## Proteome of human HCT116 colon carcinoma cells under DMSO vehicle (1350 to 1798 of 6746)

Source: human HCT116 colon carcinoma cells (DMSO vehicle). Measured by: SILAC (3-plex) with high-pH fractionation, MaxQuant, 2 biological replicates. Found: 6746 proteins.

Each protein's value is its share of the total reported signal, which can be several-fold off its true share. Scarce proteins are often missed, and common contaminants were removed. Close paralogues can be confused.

rank	gene	share (ppm)	detected_in
1350	DNAAF5	110	2/2
1351	XAB2	110	2/2
1352	CAMK2D	110	2/2
1353	MAGT1	110	2/2
1354	LUC7L3	110	2/2
1355	RPA2	110	2/2
1356	CHP1	110	2/2
1357	AP2M1	110	2/2
1358	YTHDF2	110	2/2
1359	ARID1A	110	2/2
1360	SIN3A	110	2/2
1361	LUC7L2	110	2/2
1362	ACSL4	110	2/2
1363	PITRM1	110	2/2
1364	SCRIB	110	2/2
1365	HACD3	110	2/2
1366	NOMO3	110	1/2
1367	KIFBP	110	2/2
1368	CUL2	110	2/2
1369	CSTF2	110	2/2
1370	ECPAS	110	2/2
1371	PLXNA1	110	2/2
1372	PPP2R5D	110	2/2
1373	PFKL	110	2/2
1374	UTP20	110	2/2
1375	RRP9	110	2/2
1376	PGM3	110	2/2
1377	PPA2	110	2/2
1378	ITGA2	100	2/2
1379	PNPT1	100	2/2
1380	PRPSAP2	100	2/2
1381	RRP1	100	2/2
1382	ACTB	100	2/2
1383	NUP54	100	2/2
1384	AQR	100	2/2
1385	TOR1AIP1	100	2/2
1386	NANS	100	2/2
1387	MAP1B	100	2/2
1388	POLRMT	100	2/2
1389	CEBPZ	100	2/2
1390	NIP7	100	2/2
1391	UTP4	100	2/2
1392	UBR5	100	2/2
1393	WDR46	100	2/2
1394	SMS	100	2/2
1395	ESRP1	100	2/2
1396	PPP1R7	100	2/2
1397	MOGS	100	2/2
1398	KPNA4	100	2/2
1399	NIPSNAP1	100	2/2
1400	SLC25A1	100	2/2
1401	LSM4	100	2/2
1402	SMNDC1	100	2/2
1403	AP3S1	100	2/2
1404	VPS4B	100	2/2
1405	LMAN2	100	2/2
1406	TSNAX	100	2/2
1407	CPSF1	100	2/2
1408	DCXR	100	2/2
1409	STK24	100	2/2
1410	BTF3L4	100	2/2
1411	PAF1	100	2/2
1412	LGALS3BP	100	2/2
1413	NUP85	100	2/2
1414	NOL10	100	2/2
1415	SEC61B	100	2/2
1416	GNL2	100	2/2
1417	SCARB1	100	2/2
1418	PAPOLA	100	2/2
1419	PPIH	100	2/2
1420	NDUFA10	99	2/2
1421	DCTPP1	99	2/2
1422	DDX56	99	2/2
1423	NDUFS2	99	2/2
1424	CNPY2	99	2/2
1425	WDR5	99	2/2
1426	IPO11	99	2/2
1427	SRSF5	99	2/2
1428	SLC2A1	99	2/2
1429	WDR74	99	2/2
1430	CPSF3	99	2/2
1431	PTPN23	99	2/2
1432	NFKB2	99	2/2
1433	USP15	98	2/2
1434	GTF3C4	98	2/2
1435	SBDS	98	2/2
1436	SERPINB5	98	2/2
1437	H0YHG0	98	1/2
1438	COPS6	98	2/2
1439	SUCLG2	98	2/2
1440	TRMT1	98	2/2
1441	CPT1A	97	2/2
1442	BID	97	2/2
1443	PPP1CC	97	2/2
1444	MISP	97	2/2
1445	PBK	97	2/2
1446	RBM17	97	2/2
1447	NMD3	97	2/2
1448	KIF23	96	2/2
1449	SNX3	96	2/2
1450	CNP	96	2/2
1451	GSN	96	2/2
1452	BLVRB	96	2/2
1453	RAB8A	96	2/2
1454	TUBA1C	96	2/2
1455	LLPH	96	2/2
1456	GTF3C1	96	2/2
1457	NAA25	96	2/2
1458	GAR1	96	2/2
1459	RAD21	95	2/2
1460	SLK	95	2/2
1461	FANCI	95	2/2
1462	SCFD1	95	2/2
1463	PABPN1	95	2/2
1464	GLG1	95	2/2
1465	HEXIM1	95	2/2
1466	HBS1L	95	2/2
1467	ELP1	95	2/2
1468	MEX3D	95	2/2
1469	GIGYF2	94	2/2
1470	CBX5	94	2/2
1471	SEC24C	94	2/2
1472	PAFAH1B3	94	2/2
1473	AATF	94	2/2
1474	MDC1	94	2/2
1475	HM13	94	2/2
1476	SRI	94	2/2
1477	GOLGB1	94	2/2
1478	ADK	93	2/2
1479	SUMO1	93	2/2
1480	PVR	93	2/2
1481	VCPIP1	93	2/2
1482	NT5DC1	93	2/2
1483	PAXBP1	93	2/2
1484	POMP	93	2/2
1485	COPE	93	2/2
1486	MCTS1	93	2/2
1487	GRWD1	93	2/2
1488	RBM10	93	2/2
1489	OGFR	93	2/2
1490	PRP4K	92	2/2
1491	CCDC6	92	2/2
1492	WBP11	92	2/2
1493	EFHD2	92	2/2
1494	RAP1GDS1	92	2/2
1495	MRPL39	92	2/2
1496	COPS5	92	2/2
1497	FIP1L1	92	2/2
1498	CLPX	92	2/2
1499	SUCLA2	92	2/2
1500	PTPA	92	2/2
1501	POLDIP3	92	2/2
1502	CSTF1	92	2/2
1503	NCAPG	92	2/2
1504	PELP1	92	2/2
1505	DDX20	92	2/2
1506	EPHA2	91	2/2
1507	NDUFA8	91	2/2
1508	EMG1	91	2/2
1509	WDHD1	91	2/2
1510	SGPL1	90	2/2
1511	TM9SF4	90	2/2
1512	SLC38A2	90	2/2
1513	SPCS2	90	2/2
1514	DNAJA3	90	2/2
1515	TSFM	90	2/2
1516	NEMF	90	2/2
1517	PCNP	90	2/2
1518	UTP6	90	2/2
1519	PPP1R10	90	2/2
1520	RBM12B	90	2/2
1521	MRPS23	89	2/2
1522	TRIP6	89	2/2
1523	GPS1	89	2/2
1524	MESD	89	2/2
1525	PDE12	89	2/2
1526	CSNK1A1	89	2/2
1527	SNX1	89	2/2
1528	URB1	89	2/2
1529	CA2	89	2/2
1530	PPAN	89	2/2
1531	EPPK1	89	2/2
1532	RPL37A	89	2/2
1533	SAMM50	89	2/2
1534	KPNA1	88	2/2
1535	WRNIP1	88	2/2
1536	USP11	88	2/2
1537	GCLC	88	2/2
1538	LIG1	88	2/2
1539	MRPL4	88	2/2
1540	PXN	88	2/2
1541	TIMM50	87	2/2
1542	TPD52	87	2/2
1543	STT3B	87	2/2
1544	PIN1	87	2/2
1545	ZMPSTE24	87	2/2
1546	NDUFB10	87	2/2
1547	LAD1	87	2/2
1548	AK1	87	2/2
1549	STAG2	87	2/2
1550	MARCKSL1	87	2/2
1551	COPZ1	87	2/2
1552	DCAF13	87	2/2
1553	LAMP1	87	2/2
1554	GORASP2	87	2/2
1555	UFL1	86	2/2
1556	DCAF7	86	2/2
1557	MRPL3	86	2/2
1558	PUS7	86	2/2
1559	LSM6	86	2/2
1560	DPYSL3	86	2/2
1561	ASCC3	86	2/2
1562	RETSAT	86	2/2
1563	ACP1	86	2/2
1564	MAP2K1	85	2/2
1565	ATP5F1D	85	2/2
1566	YARS2	85	2/2
1567	NKRF	85	2/2
1568	WDR82	85	2/2
1569	CELF1	85	2/2
1570	MLEC	85	2/2
1571	RPIA	85	2/2
1572	COPG2	85	2/2
1573	ARF6	85	2/2
1574	SF3B4	85	2/2
1575	FAM162A	85	2/2
1576	GTF2B	84	2/2
1577	OXCT1	84	2/2
1578	GMFB	84	2/2
1579	SMARCC2	84	2/2
1580	DOCK7	84	2/2
1581	MRPS15	84	2/2
1582	CPD	84	2/2
1583	NXF1	84	2/2
1584	ZC3H14	84	2/2
1585	GPX8	84	2/2
1586	NUP37	84	2/2
1587	ARHGAP12	84	2/2
1588	TSG101	84	2/2
1589	CDC20	83	2/2
1590	MYDGF	83	2/2
1591	LARP4	83	2/2
1592	ALDH3A2	83	2/2
1593	RIF1	83	2/2
1594	RPA3	83	2/2
1595	PPP1R8	83	2/2
1596	PPP6R3	83	2/2
1597	ATP5ME	83	2/2
1598	LSG1	83	2/2
1599	MYL1	83	2/2
1600	PHACTR4	82	2/2
1601	PTK7	82	2/2
1602	GCLM	82	2/2
1603	ARHGEF1	82	2/2
1604	CHTOP	82	2/2
1605	FXR2	82	2/2
1606	WDR77	82	2/2
1607	PAIP1	82	2/2
1608	S100A16	82	2/2
1609	GFUS	82	2/2
1610	STXBP2	82	2/2
1611	ARHGAP18	82	2/2
1612	S100A13	82	2/2
1613	FAM98B	82	2/2
1614	DCBLD2	82	2/2
1615	NAXE	82	2/2
1616	MAOB	81	2/2
1617	DNPEP	81	2/2
1618	PSME4	81	2/2
1619	HPCAL1	81	2/2
1620	ARFIP1	81	2/2
1621	RFC3	81	2/2
1622	TKFC	81	2/2
1623	NRDC	81	1/2
1624	ACBD3	81	2/2
1625	TUBA1A	81	2/2
1626	EDC3	81	2/2
1627	SMARCD2	81	2/2
1628	WDR18	81	2/2
1629	BCAS2	80	2/2
1630	AK4	80	2/2
1631	LARP4B	80	2/2
1632	ITGA6	80	2/2
1633	CAPZA2	80	2/2
1634	AP3M1	80	2/2
1635	ENAH	80	2/2
1636	CBX1	80	2/2
1637	ITPA	80	2/2
1638	ITGA3	80	2/2
1639	EIF2B1	80	2/2
1640	OAS3	80	2/2
1641	TMA16	79	2/2
1642	BPNT1	79	2/2
1643	RPS27L	79	2/2
1644	KIF2C	79	2/2
1645	RFC1	79	2/2
1646	IGF2R	79	2/2
1647	RPAP3	79	2/2
1648	DHX16	79	2/2
1649	RCN2	79	2/2
1650	MEMO1	79	2/2
1651	COX6C	79	2/2
1652	PDXK	79	2/2
1653	ADRM1	79	2/2
1654	MRPS35	79	2/2
1655	FRG1	79	2/2
1656	ATXN2	79	2/2
1657	PDCD10	79	2/2
1658	SEC13	79	2/2
1659	NUCB1	78	2/2
1660	MAD2L1	78	2/2
1661	SPATS2L	78	2/2
1662	CPSF2	78	2/2
1663	CD9	78	2/2
1664	REEP5	78	2/2
1665	STAM	78	2/2
1666	IDH2	78	2/2
1667	NSUN5	78	2/2
1668	PFN2	78	2/2
1669	NOP53	78	2/2
1670	EPS8L2	77	2/2
1671	HNRNPH2	77	2/2
1672	MPST	77	2/2
1673	IDH3G	77	2/2
1674	MRPL15	77	2/2
1675	SLC25A24	77	2/2
1676	RBM22	77	2/2
1677	SCRN1	77	2/2
1678	PICALM	77	2/2
1679	FBLL1	77	2/2
1680	CRYZ	77	2/2
1681	EIF3J	77	2/2
1682	SERPINB1	77	2/2
1683	DIMT1	77	2/2
1684	YTHDC1	76	2/2
1685	KIF11	76	2/2
1686	VTA1	76	2/2
1687	MRPL37	76	2/2
1688	ARPC5	76	2/2
1689	PLXNB2	76	2/2
1690	PKP3	76	2/2
1691	HK2	76	2/2
1692	AK3	76	2/2
1693	TP53BP1	76	2/2
1694	PRKACB	76	2/2
1695	MRPS34	76	2/2
1696	RIOX2	76	2/2
1697	PPP1R9B	76	2/2
1698	YKT6	75	2/2
1699	GBE1	75	2/2
1700	UBLCP1	75	2/2
1701	YME1L1	75	2/2
1702	ATP5MK	75	2/2
1703	UQCRQ	75	2/2
1704	ARL3	75	2/2
1705	CPNE1	75	2/2
1706	TTC1	75	2/2
1707	NSDHL	75	2/2
1708	RAB18	75	2/2
1709	HIP1R	74	2/2
1710	SH3BGRL3	74	2/2
1711	GNA13	74	2/2
1712	CLTB	74	2/2
1713	SACM1L	74	2/2
1714	POLR1B	74	2/2
1715	DCAF1	74	2/2
1716	SYAP1	74	2/2
1717	SEH1L	74	2/2
1718	PPP2R1B	74	2/2
1719	DYNLRB1	74	2/2
1720	CDK9	73	2/2
1721	OPA1	73	2/2
1722	SNX6	73	2/2
1723	GNL1	73	2/2
1724	PDXDC1	73	2/2
1725	AP1M2	73	2/2
1726	DHPS	73	2/2
1727	TBL1XR1	73	2/2
1728	MPP7	73	2/2
1729	RANBP3	73	2/2
1730	SPTLC1	73	2/2
1731	GOLM1	73	2/2
1732	ERP44	73	2/2
1733	SDCBP	73	2/2
1734	HMOX1	73	2/2
1735	ATL3	72	2/2
1736	TRRAP	72	2/2
1737	DYNLL2	72	2/2
1738	PBDC1	72	2/2
1739	TRIP13	72	2/2
1740	BRD2	72	2/2
1741	AGK	72	2/2
1742	POLR2H	72	2/2
1743	HADH	72	2/2
1744	BRAT1	72	2/2
1745	POP1	72	2/2
1746	LYPLA2	72	2/2
1747	MAP4K4	72	2/2
1748	GEMIN4	72	2/2
1749	SNRPC	72	2/2
1750	GNB1	72	2/2
1751	EPS15L1	72	2/2
1752	MRRF	72	2/2
1753	ABCF3	72	2/2
1754	STAT3	72	2/2
1755	JMJD6	72	2/2
1756	HDGFL2	72	2/2
1757	FAR1	72	2/2
1758	SUCLG1	72	2/2
1759	SMAD3	72	2/2
1760	GIPC1	72	2/2
1761	PIR	71	2/2
1762	SLC16A1	71	2/2
1763	AKAP8L	71	2/2
1764	MRPS2	71	2/2
1765	CMBL	71	2/2
1766	MTX1	71	2/2
1767	UBE2Z	70	2/2
1768	MRPS5	70	2/2
1769	DFFA	70	2/2
1770	MRPL44	70	2/2
1771	NSA2	70	2/2
1772	STRN3	70	2/2
1773	EBP	70	2/2
1774	SUZ12	70	2/2
1775	GATAD2A	70	2/2
1776	SF3B5	70	2/2
1777	DNAJC2	70	2/2
1778	HSD17B11	70	2/2
1779	PPIE	70	2/2
1780	PPP4R3A	70	2/2
1781	SUMF2	70	2/2
1782	AIMP2	69	2/2
1783	UCK2	69	2/2
1784	RAB21	69	2/2
1785	CLNS1A	69	2/2
1786	DPM1	69	2/2
1787	RECQL	69	2/2
1788	POLR1E	69	2/2
1789	SEC22B	69	2/2
1790	CPSF7	69	2/2
1791	HTATSF1	69	2/2
1792	EML4	69	2/2
1793	CEP170	69	2/2
1794	F11R	69	2/2
1795	TERF2IP	69	2/2
1796	GAA	69	2/2
1797	NLE1	69	2/2
1798	ARHGAP1	69	2/2